## Rattus norvegicus Elongation factor-like GTPase 1 (Eftud1)

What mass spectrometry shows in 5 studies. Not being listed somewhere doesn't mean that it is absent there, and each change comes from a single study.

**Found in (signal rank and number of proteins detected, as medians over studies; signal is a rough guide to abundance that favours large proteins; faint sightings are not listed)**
- cardiomyocytes: rank 1100 of 5500 (1 study)
- neurointermediate lobe of pituitary: rank 1600 of 7800 (1 study)
- R28 cells: rank 2300 of 4200 (1 study)
- oligodendrocyte precursor cells: rank 2200 of 3400 (1 study)

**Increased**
- 7-day myotubes vs undifferentiated myoblasts — membrane-enriched fraction of rat L6 myoblast cell line differentiated into myotubes — 1.4× (n=3)